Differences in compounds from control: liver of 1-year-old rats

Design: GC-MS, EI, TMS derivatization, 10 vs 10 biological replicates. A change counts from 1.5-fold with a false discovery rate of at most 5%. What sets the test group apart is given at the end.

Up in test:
Cysteinesulfinic acid  35×, 10/10 agree, q=1e-08
AMP  7.4×, 10/10 agree, q=0.0005
Squalene  5.9×, 7/7 agree, q=3e-06
3-Hydroxybutyric acid  5×, 10/10 agree, q=3e-06
2-Hydroxybutyric acid  3.6×, 10/10 agree, q=3e-06
Hydroxyproline  2.9×, 10/10 agree, q=0.0001
Hexuronic acid  2.8×, 9/10 agree, q=0.002
Docosahexaenoic acid  2.4×, 10/10 agree, q=7e-05
Threose or Erythrose  2.4×, 9/9 agree, q=0.05
Urea  2.2×, 10/10 agree, q=8e-08
2-Aminobutyric acid  2.1×, 9/10 agree, q=0.02
Ornithine  2.1×, 9/10 agree, q=0.002
Aldopentose  1.9×, 9/10 agree, q=0.0004
Glycine  1.7×, 10/10 agree, q=3e-07
Spermidine  1.7×, 10/10 agree, q=0.0003
Aminomalonic acid  1.7×, 10/10 agree, q=0.0002
Fumaric acid  1.7×, 10/10 agree, q=0.0005
Valine  1.5×, 9/10 agree, q=0.01
Pentonic acids  1.5×, 9/9 agree, q=0.02
Campesterol  1.5×, 9/10 agree, q=0.04

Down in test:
Trisaccharide  24×, 10/10 agree, q=8e-08
Xanthosine  10×, 8/8 agree, q=2e-06
Disaccharide  9.7×, 10/10 agree, q=8e-08
Palmitoleic acid  6.2×, 2/2 agree, q=0.0009
Dehydroascorbic acid  4.3×, 10/10 agree, q=1e-08
Hypotaurine  4.2×, 10/10 agree, q=3e-05
Hexose phosphate  3.8×, 8/9 agree, q=0.009
Phosphoenolpyruvic acid  3.7×, 9/9 agree, q=0.0002
Uridine or Pseudouridine  3.5×, 10/10 agree, q=2e-07
Ketohexose  3.2×, 9/9 agree, q=0.002
Serine  3×, 10/10 agree, q=6e-05
Threonine  2.6×, 10/10 agree, q=8e-06
5-Hydroxylysine  2.3×, 6/6 agree, q=0.001
Phenylalanine  2.2×, 10/10 agree, q=9e-06
Glycerol 3-phosphate  2×, 10/10 agree, q=0.002
Alanine  1.9×, 9/10 agree, q=0.02
Sugar acid  1.9×, 10/10 agree, q=0.008
Lactic acid  1.9×, 10/10 agree, q=0.0004
Xanthine  1.6×, 10/10 agree, q=0.007

What differed: human amylin transgenic (HIP) vs wild type. HIP rats carry a transgene that makes pancreatic beta cells produce human amylin. Amylin is a hormone co-secreted with insulin, and unlike the rat form, human amylin misfolds into toxic oligomers that kill beta cells, so the animals become diabetic. Liver from 1-year-old HIP and wild-type rats was profiled by gas chromatography–mass spectrometry after trimethylsilyl derivatization.

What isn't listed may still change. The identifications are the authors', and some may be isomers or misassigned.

The ketone body 3-hydroxybutyrate and 2-hydroxybutyrate are higher in HIP livers, and urea and ornithine rise. Di- and trisaccharide peaks, which probably derive largely from glycogen, are much lower. These changes fit insulin deficiency and increased protein catabolism, so many differences may reflect diabetes itself rather than a direct effect of amylin on the liver.